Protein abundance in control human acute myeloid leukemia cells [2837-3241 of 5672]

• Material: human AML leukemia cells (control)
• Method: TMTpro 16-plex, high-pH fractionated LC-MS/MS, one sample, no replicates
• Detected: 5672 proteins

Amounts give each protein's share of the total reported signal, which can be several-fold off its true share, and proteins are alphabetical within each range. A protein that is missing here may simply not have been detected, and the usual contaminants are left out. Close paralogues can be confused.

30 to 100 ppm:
• A0A140VKA9 – Testis secretory sperm-binding protein Li 236P
• A0A384N6G7 – N-acetyl-D-glucosamine kinase
• A0A384P5K2 – Epididymis secretory sperm binding protein
• A0A3B3ISV5 – Leucine-rich repeat-containing protein 57
• A0A3S8NFS6 – Antithrombin-III
• A8K6D4 – NAD(+) kinase
• A8K8Z3 – cDNA FLJ77613, highly similar to Homo sapiens tousled-like kinase 1 (TLK1), mRNA
• A8KAJ7 – Polypeptide N-acetylgalactosaminyltransferase
• A8KAM9 – Peptidyl-prolyl cis-trans isomerase E
• AAMP – Angio-associated migratory cell protein [C9JG97]
• AARSD1 – Alanyl-tRNA editing protein Aarsd1 [Q9BTE6]
• AATF – Protein AATF [A0A7P0T868]
• ACAA1 – Acetyl-Coenzyme A acyltransferase 1 (Peroxisomal 3-oxoacyl-Coenzyme A thiolase), isoform CRA_a [A0A024R2M6]
• ACAD10 – Acyl-CoA dehydrogenase family member 10 [Q6JQN1]
• ACBD3 – Acyl-Coenzyme A binding domain containing 3, isoform CRA_a [A0A024R3P9]
• ACOT9 – Acyl-coenzyme A thioesterase 9, mitochondrial [Q9Y305]
• ACT – Actin-like protein [Q562M3]
• ADD1 – Alpha-adducin [E7ENY0]
• AGK – Acylglycerol kinase, mitochondrial [E9PC15]
• ALKBH3 – Alpha-ketoglutarate-dependent dioxygenase alkB homolog 3 [E9PSA5]
• ANKS1A – Ankyrin repeat and SAM domain-containing protein 1A [Q92625]
• AP4E1 – AP-4 complex subunit epsilon-1 [Q9UPM8]
• APOE – Apolipoprotein E [J9ZVQ3]
• APOOL – MICOS complex subunit MIC27 [Q6UXV4]
• APTX – Aprataxin [Q7Z2E3]
• ARF4 – ADP-ribosylation factor 4 [P18085]
• ARF5 – ADP-ribosylation factor [A4D0Z3]
• ARFGAP1 – ADP-ribosylation factor GTPase-activating protein 1 [Q8N6T3]
• ARFIP2 – Arfaptin-2 [P53365]
• ARHGAP9 – Rho GTPase-activating protein 9 [Q9BRR9]
• ARL3 – ADP-ribosylation factor-like protein 3 [P36405]
• ARL6IP4 – ADP-ribosylation factor-like protein 6-interacting protein 4 [F8WCT1]
• ARPC3 – Actin-related protein 2/3 complex subunit 3 [O15145]
• ASDURF – ASNSD1 upstream open reading frame protein [L0R819]
• ASPSCR1 – Tether containing UBX domain for GLUT4 [Q9BZE9]
• ATP6V1D – V-type proton ATPase subunit D [G3V2S6]
• ATXN2 – Ataxin-2 [A0A5F9ZHW5]
• B2R6A0 – cDNA, FLJ92856, highly similar to Homo sapiens protein kinase, AMP-activated, beta 1 non-catalytic subunit (PRKAB1), mRNA
• B2R6M5 – Tissue factor
• B2R7E8 – cDNA, FLJ93412, highly similar to Homo sapiens replication protein A2, 32kDa (RPA2), mRNA
• B2R7T8 – F-actin-capping protein subunit beta
• B2RB47 – AMP deaminase
• B2RC06 – Aurora kinase
• B2RD19 – Protein-ribulosamine 3-kinase
• B2RE59 – CCR4-NOT transcription complex subunit 9
• B3KY57 – cDNA FLJ46899 fis, clone UTERU3022588, highly similar to Cyclic AMP-dependent transcription factor ATF-2
• B4DG61 – cDNA FLJ56430, highly similar to Polyhomeotic-like protein 2
• B4DJI2 – cDNA FLJ53342, highly similar to Granulins
• B4DL52 – cDNA FLJ54017, highly similar to IWS1 homolog
• B4DN17 – Methenyltetrahydrofolate synthase domain-containing protein
• B4DW58 – Ena/VASP-like protein
• B4DY32 – Asparagine synthetase [glutamine-hydrolyzing]
• B4E2V8 – cDNA FLJ54256, highly similar to Cytohesin-4
• B7Z322 – cDNA FLJ52146, highly similar to Grancalcin
• B7Z341 – Protein NDRG3
• B7Z4V7 – cDNA FLJ50087
• B7Z532 – cDNA FLJ51028, highly similar to 60 kDa heat shock protein, mitochondrial
• BABAM2 – BRISC and BRCA1-A complex member 2 [Q9NXR7]
• BAG1 – BAG family molecular chaperone regulator 1 [Q99933]
• BAZ2A – Bromodomain adjacent to zinc finger domain protein 2A [J3KPG5]
• BIN2 – Bridging integrator 2 [Q9UBW5]
• BRD8 – Bromodomain-containing protein 8 [Q9H0E9]
• BRD9 – Bromodomain-containing protein 9 [Q9H8M2]
• BRMS1 – Breast cancer metastasis-suppressor 1 [H0YCF7]
• BROX – BRO1 domain-containing protein BROX [Q5VW32]
• C10orf70 – Chromosome 10 open reading frame 70, isoform CRA_b [A0A024QZN7]
• C12orf43 – Protein CUSTOS [F5H7W8]
• C14orf159 – C14orf159 protein [Q6IA66]
• C2orf49 – Ashwin [Q9BVC5]
• CAPZA2 – F-actin-capping protein subunit alpha-2 [P47755]
• CARD6 – Caspase recruitment domain-containing protein 6 [Q9BX69]
• CASP8 – Caspase-8 [Q14790]
• CC2D1A – Coiled-coil and C2 domain-containing protein 1A [Q6P1N0]
• CCDC12 – Coiled-coil domain-containing protein 12 [Q8WUD4]
• CCNL2 – Cyclin-L2 [Q96S94]
• CDC123 – Translation initiation factor eIF2 assembly protein [O75794]
• CDC20 – Cell division cycle protein 20 homolog [Q12834]
• CDK5RAP3 – CDK5 regulatory subunit-associated protein 3 [Q96JB5]
• CDYL – Chromodomain Y-like protein [Q9Y232]
• CEBPA – CCAAT/enhancer-binding protein alpha [P49715]
• CEP350 – Centrosome-associated protein 350 [Q5VT06]
• CHEK2 – Serine/threonine-protein kinase Chk2 [O96017]
• CHMP4B – Charged multivesicular body protein 4b [Q9H444]
• CLCN7 – Chloride channel protein [Q96RY8]
• CLYBL – Citramalyl-CoA lyase, mitochondrial [Q8N0X4]
• CNBP – CCHC-type zinc finger nucleic acid binding protein isoform 3 [A0A0S2Z4K2]
• CNOT2 – CCR4-NOT transcription complex subunit 2 [F8VV52]
• COA6 – Cytochrome c oxidase assembly factor 6 homolog [Q5JTJ3]
• COII – Cytochrome c oxidase subunit 2 [C5H6M8]
• COMMD3-BMI1 – COMMD3-BMI1 readthrough [R4GMX3]
• COPS3 – COP9 signalosome complex subunit 3 [Q9UNS2]
• COPS8 – COP9 signalosome complex subunit 8 [E9PGT6]
• COQ7 – 5-demethoxyubiquinone hydroxylase, mitochondrial [Q49A71]
• COX7A2 – Cytochrome c oxidase subunit 7A2, mitochondrial [P14406]
• CPSF4 – Cleavage and polyadenylation specificity factor subunit 4 [O95639]
• CRAT – Carnitine O-acetyltransferase [P43155]
• CRYZL1 – Quinone oxidoreductase-like protein 1 [O95825]
• CSNK2B – Casein kinase II subunit beta [N0E4C7]
• CUX1 – Homeobox protein cut-like [A0A2R8Y852]
• CYLD – Ubiquitin carboxyl-terminal hydrolase CYLD [J3KRR7]
• DACH1 – Dachshund homolog 1 [Q9UI36]
• DAD1 – Dolichyl-diphosphooligosaccharide--protein glycosyltransferase subunit DAD1 [F5GXX5]
• DBR1 – Lariat debranching enzyme [Q9UK59]
• DCAKD – Dephospho-CoA kinase domain-containing protein [Q8WVC6]
• DCP1A – mRNA-decapping enzyme 1A [Q9NPI6]
• DCP2 – m7GpppN-mRNA hydrolase [Q8IU60]
• DCXR – L-xylulose reductase [J3KS22]
• DDI2 – Protein DDI1 homolog 2 [Q5TDH0]
• DDX28 – Probable ATP-dependent RNA helicase DDX28 [Q9NUL7]
• DDX3Y – ATP-dependent RNA helicase DDX3Y [O15523]
• DHX32 – Putative pre-mRNA-splicing factor ATP-dependent RNA helicase DHX32 [Q7L7V1]
• DHX33 – ATP-dependent RNA helicase DHX33 [Q9H6R0]
• DHX40 – Probable ATP-dependent RNA helicase DHX40 [Q8IX18]
• DKFZp686D10173 – DNA-directed RNA polymerase subunit beta [Q7Z3R8]
• DNAJB4 – DnaJ homolog subfamily B member 4 [Q9UDY4]
• DNAJC10 – DnaJ homolog subfamily C member 10 [A0A7P0TAQ9]
• DNAJC5 – DnaJ homolog subfamily C member 5 [Q9H3Z4]
• DNTTIP1 – Deoxynucleotidyltransferase terminal-interacting protein 1 [Q9H147]
• DST – Dystonin [F8W9J4]
• DTNA – Dystrobrevin [A0A7P0Z4D7]
• DTNBP1 – Dystrobrevin binding protein 1 isoform 1 [A0A0S2Z5U8]
• DTWD1 – tRNA-uridine aminocarboxypropyltransferase 1 [Q8N5C7]
• DUSP12 – Dual specificity protein phosphatase 12 [Q9UNI6]
• DYNLRB1 – Dynein light chain roadblock-type 1 [B1AKR6]
• EARS2 – Nondiscriminating glutamyl-tRNA synthetase EARS2, mitochondrial [Q5JPH6]
• EBF3 – Transcription factor COE3 [Q9H4W6]
• EIF2B5 – Translation initiation factor eIF2B subunit epsilon [Q13144]
• ELA2 – Neutrophil elastase [B2MUD5]
• ELP4 – Elongator complex protein 4 [B1B1I7]
• EMD – Emerin [P50402]
• EML3 – Echinoderm microtubule-associated protein-like 3 [Q32P44]
• EOGT – EGF domain-specific O-linked N-acetylglucosamine transferase [Q5NDL2]
• ERICH1 – Glutamate-rich protein 1 [E5RHA3]
• FAHD1 – Oxaloacetate tautomerase FAHD1, mitochondrial [Q6P587]
• FAM82C – Family with sequence similarity 82, member C, isoform CRA_a [A0A024R9P6]
• FARS2 – Phenylalanine--tRNA ligase, mitochondrial [O95363]
• FBXL6 – F-box/LRR-repeat protein 6 [Q8N531]
• FBXO22 – F-box only protein 22 [Q8NEZ5]
• FBXO4 – F-box only protein 4 [D6RAJ6]
• FES – Tyrosine-protein kinase Fes/Fps [P07332]
• FKBP2 – Peptidylprolyl isomerase [Q53XJ5]
• FLAD1 – FAD synthase [Q8NFF5]
• FLJ00293 – FLJ00293 protein [Q6ZNK5]
• FLJ21103 – Protein FAM118B [A0A024R3L8]
• FLT3 – Receptor-type tyrosine-protein kinase FLT3 [P36888]
• FLYWCH2 – FLYWCH family member 2 [Q96CP2]
• FNDC3A – Fibronectin type III domain containing 3A, isoform CRA_b [A0A024RDV5]
• FUCA1 – Tissue alpha-L-fucosidase [P04066]
• GALE – UDP-glucose 4-epimerase [Q14376]
• GCDH – Glutaryl-CoA dehydrogenase [A0A2H4G1S8]
• GCLM – GCS light chain [D3DT44]
• GFM2 – Ribosome-releasing factor 2, mitochondrial [Q969S9]
• GGPS1 – Geranylgeranyl diphosphate synthase 1, isoform CRA_a [A0A024R3R2]
• GID8 – Glucose-induced degradation protein 8 homolog [Q9NWU2]
• GLUL – Glutamine synthetase [A0A2R8YDT1]
• GPALPP1 – GPALPP motifs-containing protein 1 [A0A0A0MRI1]
• GPX4 – Glutathione peroxidase [K7ERP4]
• GTF2F2 – General transcription factor IIF subunit 2 [A0A024RDU9]
• H0YHG0 – DnaJ homolog subfamily C member 14
• H2AC21 – Histone H2A type 2-B [Q8IUE6]
• HACD3 – Very-long-chain (3R)-3-hydroxyacyl-CoA dehydratase 3 [Q9P035]
• HAUS1 – HAUS augmin-like complex subunit 1 [Q96CS2]
• HAUS2 – HAUS augmin-like complex subunit 2 [Q9NVX0]
• hCG_2003792 – HCG2003792, isoform CRA_b [A0A024R5Q1]
• hCG_2025883 – Ubiquinone biosynthesis protein [A0A024R6U3]
• HCK – Tyrosine-protein kinase [J3KPD6]
• HDAC3 – Histone deacetylase 3 [O15379]
• HEATR5B – HEAT repeat containing 5B [B9EK47]
• HECTD3 – E3 ubiquitin-protein ligase HECTD3 [Q5T447]
• HEL-S-47e – Epididymis secretory sperm binding protein Li 47e [V9HWE8]
• HEL-S-5 – N-acyl-aliphatic-L-amino acid amidohydrolase [V9HWA0]
• HMX3 – Homeobox protein HMX3 [A6NHT5]
• HNRNPH2 – Heterogeneous nuclear ribonucleoprotein H2 [P55795]
• HPS3 – BLOC-2 complex member HPS3 [Q969F9]
• HSD11B1 – 11-beta-hydroxysteroid dehydrogenase 1 [A0A0A0MQV1]
• HSP90AB4P – Putative heat shock protein HSP 90-beta 4 [Q58FF6]
• HSP90Bf – Heat shock protein 90Bf [Q58FF4]
• HSPBP1 – Hsp70-binding protein 1 [Q9NZL4]
• ICAM1 – Intercellular adhesion molecule 1 [P05362]
• IGBP1 – Immunoglobulin-binding protein 1 [P78318]
• INPP1 – INPP1 protein [Q6IBG4]
• INTS10 – Integrator complex subunit 10 [Q9NVR2]
• ISG15 – Ubiquitin-like protein ISG15 [P05161]
• ISG20L2 – Interferon-stimulated 20 kDa exonuclease-like 2 [Q9H9L3]
• ISOC1 – Isochorismatase domain-containing protein 1 [Q96CN7]
• KAT7 – Histone acetyltransferase KAT7 [O95251]
• KDM2B – Lysine-specific demethylase 2B [Q8NHM5]
• KDM3A – Lysine-specific demethylase 3A [Q9Y4C1]
• KIAA0415 – KIAA0415 gene product [A4D1Z4]
• KIF23 – Kinesin-like protein [A0A7I2V5Y5]
• KIF2A – Kinesin-like protein [A0A6Q8PG37]
• KMT2D – Histone-lysine N-methyltransferase 2D [O14686]
• KPNA4 – Importin subunit alpha-3 [O00629]
• L3MBTL3 – Lethal(3)malignant brain tumor-like protein 3 [Q96JM7]
• LAMP5 – Lysosome-associated membrane glycoprotein 5 [Q9UJQ1]
• LAMTOR3 – Ragulator complex protein LAMTOR3 [Q9UHA4]
• LDLRAP1 – Low density lipoprotein receptor adapter protein 1 [Q5SW96]
• LGALS9 – Galectin [A0A024QZ55]
• LOC221955 – sn-1-specific diacylglycerol lipase [A0A024QZX9]
• LSG1 – Large subunit GTPase 1 homolog [Q9H089]
• LSM14A – Protein LSM14 homolog A [Q8ND56]
• LUC7L – Putative RNA-binding protein Luc7-like 1 [Q9NQ29]
• LYPLA2 – Palmitoyl-protein hydrolase [A0A140VJC9]
• M6PR – Cation-dependent mannose-6-phosphate receptor [P20645]
• MAK16 – Protein MAK16 homolog [Q9BXY0]
• MANBA – Beta-mannosidase [O00462]
• MAP3K20 – Mitogen-activated protein kinase kinase kinase 20 [Q9NYL2]
• MED17 – Mediator of RNA polymerase II transcription subunit 17 [A0A384NYG5]
• MED28 – Mediator of RNA polymerase II transcription subunit 28 [Q9H204]
• MEIS2 – Homeobox protein Meis2 [U3KQI2]
• MEPCE – 7SK snRNA methylphosphate capping enzyme [Q7L2J0]
• MGME1 – Mitochondrial genome maintenance exonuclease 1 [Q9BQP7]
• MGST1 – Glutathione transferase [A0A024RAX2]
• MID1IP1 – Mid1-interacting protein 1 [Q9NPA3]
• MIER1 – Mesoderm induction early response protein 1 [Q8N108]
• MKKS – Alternative protein MKKS [Q9HB66]
• MLYCD – Malonyl-CoA decarboxylase, mitochondrial [O95822]
• MORC2 – ATPase MORC2 [Q9Y6X9]
• MOSPD2 – Motile sperm domain-containing protein 2 [Q8NHP6]
• MPHOSPH8 – M-phase phosphoprotein 8 [Q99549]
• MRM3 – rRNA methyltransferase 3, mitochondrial [Q9HC36]
• MRPL2 – Large ribosomal subunit protein uL2m [Q5T653]
• MRPL24 – Large ribosomal subunit protein uL24m [Q96A35]
• MRPL28 – Large ribosomal subunit protein bL28m [Q13084]
• MRPL30 – Large ribosomal subunit protein uL30m [Q8TCC3]
• MRPL45 – 39S ribosomal protein L45, mitochondrial [A0A087X2D5]
• MRPL48 – Large ribosomal subunit protein mL48 [Q96GC5]
• MRPL58 – Large ribosomal subunit protein mL62 [Q14197]
• MRPL9 – Large ribosomal subunit protein bL9m [Q9BYD2]
• MRPS23 – Small ribosomal subunit protein mS23 [Q9Y3D9]
• MTMR12 – Myotubularin-related protein 12 [Q9C0I1]
• MTMR14 – Phosphatidylinositol-3,5-bisphosphate 3-phosphatase MTMR14 [Q8NCE2]
• MZT2B – Mitotic-spindle organizing protein 2B [H7C173]
• NCEH1 – Neutral cholesterol ester hydrolase 1 [A0A0A0MTJ9]
• NCF2 – Neutrophil cytosol factor 2 [P19878]
• NCKIPSD – NCK-interacting protein with SH3 domain [Q9NZQ3]
• NCOR2 – Nuclear receptor corepressor 2 [C9JE98]
• NDUFA11 – NADH dehydrogenase [ubiquinone] 1 alpha subcomplex subunit 11 [Q86Y39]
• NDUFB7 – NADH dehydrogenase [ubiquinone] 1 beta subcomplex subunit 7 [P17568]
• NDUFC1 – NADH dehydrogenase [ubiquinone] 1 subunit C1, mitochondrial [Q6IAZ9]
• NECTIN2 – Nectin-2 [Q92692]
• NEDD4 – E3 ubiquitin-protein ligase NEDD4 [P46934]
• NFATC1 – Nuclear factor of activated T-cells, cytoplasmic 1 [O95644]
• NFRKB – Nuclear factor related to kappaB binding protein, isoform CRA_c [A0A024R3K9]
• NHERF1 – Na(+)/H(+) exchange regulatory cofactor NHE-RF1 [O14745]
• NHLRC2 – NHL repeat-containing protein 2 [Q8NBF2]
• NIBAN2 – Protein Niban 2 [Q96TA1]
• NME1 – Nucleoside diphosphate kinase A [P15531]
• NT5C3A – 5'-nucleotidase [X6RM59]
• NTPCR – Cancer-related nucleoside-triphosphatase [Q9BSD7]
• NUF2 – Kinetochore protein Nuf2 [Q9BZD4]
• OBI1 – ORC ubiquitin ligase 1 [Q5W0B1]
• ODR4 – Protein odr-4 homolog [Q5SWX8]
• OGFR – Opioid growth factor receptor [Q9NZT2]
• OSBPL9 – Oxysterol-binding protein [B1AKJ6]
• OVCA2 – Esterase OVCA2 [Q8WZ82]
• PANK3 – Pantothenate kinase 3 [Q9H999]
• PASK – PAS domain-containing serine/threonine-protein kinase [Q96RG2]
• PAXX – Protein PAXX [Q9BUH6]
• PCF11 – Pre-mRNA cleavage complex 2 protein Pcf11 [A0A8I5KX04]
• PDCD6 – Programmed cell death protein 6 [O75340]
• PDPR – Pyruvate dehydrogenase phosphatase regulatory subunit, mitochondrial [Q8NCN5]
• PDSS1 – All trans-polyprenyl-diphosphate synthase PDSS1 [Q5T2R2]
• PFDN4 – Prefoldin subunit 4 [Q9NQP4]
• PHF10 – PHD finger protein 10 [Q8WUB8]
• PIH1D1 – PIH1 domain-containing protein 1 [Q9NWS0]
• PIK3R2 – Phosphatidylinositol 3-kinase regulatory subunit beta [O00459]
• PITPNC1 – Cytoplasmic phosphatidylinositol transfer protein 1 [A0A0C4DGP0]
• PLBD2 – Putative phospholipase B-like 2 [Q8NHP8]
• PLD4 – 5'-3' exonuclease PLD4 [Q96BZ4]
• PMF1 – Polyamine-modulated factor 1 [Q6P1K2]
• PMS2 – Mismatch repair endonuclease PMS2 [P54278]
• POFUT1 – GDP-fucose protein O-fucosyltransferase 1 [Q9H488]
• POM121 – Nuclear envelope pore membrane protein POM 121 [Q96HA1]
• PPIL3 – Peptidyl-prolyl cis-trans isomerase [B8ZZ77]
• PPP1R10 – Serine/threonine-protein phosphatase 1 regulatory subunit 10 [Q96QC0]
• PPP6R2 – Serine/threonine-protein phosphatase 6 regulatory subunit 2 [O75170]
• PRDX4 – Peroxiredoxin-4 [Q13162]
• PRKACB – cAMP-dependent protein kinase catalytic subunit beta [P22694]
• PRKD2 – Serine/threonine-protein kinase D2 [Q9BZL6]
• PRPSAP1 – Phosphoribosyl pyrophosphate synthetase-associated protein 1, isoform CRA_a [A0A024R8M4]
• PSMB6 – Proteasome subunit beta [Q6IAT9]
• PSPH – Phosphoserine phosphatase [C9JBI3]
• Q2PNX9 – Phosphatidic acid-preferring phospholipase A1
• Q2VIN3 – RBM1
• Q53F47 – Protein Dr1
• Q59F12 – Protein 4.1
• Q6E0B2 – Non-specific serine/threonine protein kinase
• Q7Z4X2 – NADH dehydrogenase [ubiquinone] 1 beta subcomplex subunit 11, mitochondrial
• Q96KB3 – cDNA FLJ14389 fis, clone HEMBA1002876
• QSOX2 – Sulfhydryl oxidase 2 [Q6ZRP7]
• RAB23 – RAB23, member RAS oncogene family, isoform CRA_a [A0A024RD41]
• RABEPK – Rab9 effector protein with kelch motifs isoform 1 [A0A024R8A0]
• RABL3 – Rab-like protein 3 [Q5HYI8]
• RABL6 – Rab-like protein 6 [Q3YEC7]
• RAD51AP1 – RAD51-associated protein 1 [Q96B01]
• RALA – Ras-related protein Ral-A [P11233]
• RBM7 – RNA binding motif protein 7, isoform CRA_c [J3KPD3]
• RCOR1 – REST corepressor 1 [Q9UKL0]
• RER1 – Protein RER1 [Q9P0H9]
• RFTN1 – Raftlin [Q14699]
• RICTOR – Rapamycin-insensitive companion of mTOR [Q6R327]
• RPAP1 – RNA polymerase II-associated protein 1 [Q9BWH6]
• RPL29 – 60S ribosomal protein L29 [A0A024R326]
• RPL8 – Large ribosomal subunit protein uL2 [P62917]
• RPS15A – Small ribosomal subunit protein uS8 [P62244]
• RPS20 – Small ribosomal subunit protein uS10 [P60866]
• RSBN1 – Lysine-specific demethylase 9 [Q5VWQ0]
• RSU1 – Ras suppressor protein 1 [Q15404]
• RTN2 – Reticulon-2 [O75298]
• RTN4IP1 – NAD(P)H oxidoreductase RTN4IP1, mitochondrial [Q8WWV3]
• RWDD1 – RWD domain-containing protein 1 [Q9H446]
• S100A9 – Protein S100-A9 [P06702]
• SBDS – Ribosome maturation protein SBDS [Q9Y3A5]
• SCAMP1 – Secretory carrier-associated membrane protein 1 [O15126]
• SCAMP3 – Secretory carrier-associated membrane protein 3 [O14828]
• SCLY – Selenocysteine lyase [Q96I15]
• SCRN3 – SCRN3 protein [Q0VDG5]
• SCYL1 – N-terminal kinase-like protein [Q96KG9]
• SEC11C – Signal peptidase complex catalytic subunit SEC11 [K7EJQ7]
• SELENOF – Selenoprotein F [O60613]
• SETD2 – [Histone H3]-lysine(36) N-trimethyltransferase [A0A1W2PPX9]
• SETD3 – Protein-histidine N-methyltransferase [A0A024R6K3]
• SIRT5 – NAD-dependent protein deacylase sirtuin-5, mitochondrial [Q9NXA8]
• SLC15A4 – Solute carrier family 15 member 4 [Q8N697]
• SLC35A4 – SLC35A4 upstream open reading frame protein [L0R6Q1]
• SLC7A1 – Solute carrier family 7 (Cationic amino acid transporter, y+ system), member 1 [A0A0A8K9B7]
• SLMAP – Sarcolemmal membrane-associated protein [Q14BN4]
• SLU7 – Pre-mRNA-splicing factor SLU7 [O95391]
• SNAP29 – Synaptosomal-associated protein 29 [O95721]
• SNRPB2 – U2 small nuclear ribonucleoprotein B'' [P08579]
• SNU13 – Ribonucloprotein [A0A3B3IUA2]
• SP100 – Nuclear autoantigen Sp-100 [P23497]
• SPAG7 – Sperm-associated antigen 7 [I3L0X5]
• SPCS2 – Signal peptidase complex subunit 2 [E9PI68]
• SPG7 – Paraplegin [A0A2R8Y4Y7]
• SRI – Sorcin [P30626]
• SSR4 – Translocon-associated protein subunit delta [P51571]
• STK11IP – Serine/threonine-protein kinase 11-interacting protein [Q8N1F8]
• STON1 – Stonin-1 [Q9Y6Q2]
• STRN – Striatin [O43815]
• STT3B – Dolichyl-diphosphooligosaccharide--protein glycosyltransferase subunit STT3B [Q8TCJ2]
• STX12 – Syntaxin-12 [Q86Y82]
• SYNE3 – Nesprin-3 [Q6ZMZ3]
• TACO1 – Translational activator of cytochrome c oxidase 1 [Q9BSH4]
• TAF6 – Transcription initiation factor TFIID subunit 6 [P49848]
• TAF7 – Transcription initiation factor TFIID subunit 7 [Q15545]
• TBC1D13 – TBC1 domain family member 13 [Q9NVG8]
• TBC1D9B – TBC1 domain family, member 9B (With GRAM domain) [A1L3A9]
• TBCD – Tubulin-specific chaperone D [J3KR97]
• TBCK – TBC domain-containing protein kinase-like protein [Q8TEA7]
• TCF25 – Ribosome quality control complex subunit TCF25 [Q9BQ70]
• TERF2 – Telomeric repeat-binding factor 2 [Q15554]
• TES – Testin [Q9UGI8]
• TFCP2 – Transcription factor CP2, isoform CRA_a [A0A024R120]
• TGFBRAP1 – Transforming growth factor-beta receptor-associated protein 1 [Q8WUH2]
• THEM4 – Acyl-coenzyme A thioesterase THEM4 [Q5T1C6]
• THOC6 – THO complex subunit 6 [Q86W42]
• THYN1 – Thymocyte nuclear protein 1 [A0A024R3M1]
• TIA1 – Cytotoxic granule-associated RNA-binding protein TIA1 [F8W8I6]
• TIMM23 – Mitochondrial import inner membrane translocase subunit Tim23 [O14925]
• TJAP1 – Tight junction-associated protein 1 [Q5JTD0]
• TK1 – Thymidine kinase, cytosolic [P04183]
• TM9SF4 – Transmembrane 9 superfamily member [A0A0C4DFM1]
• TMCO1 – Calcium load-activated calcium channel [B7Z591]
• TMEM109 – Voltage-gated monoatomic cation channel TMEM109 [Q9BVC6]
• TMEM263 – Transmembrane protein 263 [Q8WUH6]
• TMEM70 – Alternative protein TMEM70 [L0R5D5]
• tmp_locus_29 – Desmin, isoform CRA_a [Q53SB5]
• TOLLIP – TOLLIP protein [Q6FIE9]
• TOR1A – Torsin-1A [B4DGM9]
• TRAF6 – TNF receptor-associated factor 6 [Q9Y4K3]
• TRAPPC5 – Trafficking protein particle complex subunit 5 [Q8IUR0]
• TRAPPC9 – Trafficking protein particle complex subunit 9 [Q96Q05]
• TRIM32 – Tripartite motif-containing 32, isoform CRA_a [A0A024R843]
• TRIM4 – E3 ubiquitin-protein ligase TRIM4 [Q9C037]
• TRIP11 – Thyroid receptor-interacting protein 11 [Q15643]
• TRMT11 – tRNA (guanine(10)-N2)-methyltransferase homolog [K7ENP1]
• TRMT61A – tRNA (adenine(58)-N(1))-methyltransferase catalytic subunit TRMT61A [Q96FX7]
• TWF1 – Twinfilin-1 [Q12792]
• TXNIP – Thioredoxin-interacting protein [Q9H3M7]
• TXNL4A – Thioredoxin-like protein 4A [P83876]
• TXNRD2 – Thioredoxin-disulfide reductase [Q17RE6]
• UBAP2 – Ubiquitin-associated protein 2 [Q5T6F2]
• UBE4A – Ubiquitin conjugation factor E4 A [Q14139]
• UBE4B – Ubiquitin conjugation factor E4 B [O95155]
• UCK2 – Uridine-cytidine kinase 2 [Q9BZX2]
• UQCC – Chromosome 20 open reading frame 44, isoform CRA_g [Q3KRB6]
• UQCRB – Cytochrome b-c1 complex subunit 7 [P14927]
• UQCRQ – Cytochrome b-c1 complex subunit 8 [O14949]
• UTP18 – U3 small nucleolar RNA-associated protein 18 homolog [Q9Y5J1]
• VAC14 – Protein VAC14 homolog [Q08AM6]
• VPS18 – Vacuolar protein sorting-associated protein 18 homolog [A0A024R9R3]
• VPS37A – Vacuolar protein sorting-associated protein 37A [Q8NEZ2]
• VPS52 – Vacuolar protein sorting-associated protein 52 homolog [Q8N1B4]
• WASF2 – Actin-binding protein WASF2 [Q9Y6W5]
• WDR41 – WD repeat domain 41 isoform 2 [A0A0S2Z5D8]
• WDR55 – WD repeat-containing protein 55 [Q9H6Y2]
• WRN – Bifunctional 3'-5' exonuclease/ATP-dependent helicase WRN [Q14191]
• XPNPEP3 – Xaa-Pro aminopeptidase 3 [Q9NQH7]
• ZFP91-CNTF – ZFP91-CNTF readthrough (NMD candidate) [H3BTR0]
• ZNF22 – Zinc finger protein 22 (KOX 15), isoform CRA_a [A0A024R7T4]
• ZNF654 – Zinc finger protein 654 [Q8IZM8]
• ZNF687 – Zinc finger protein 687 [Q8N1G0]
• ZNFX1 – NFX1-type zinc finger-containing protein 1 [Q9P2E3]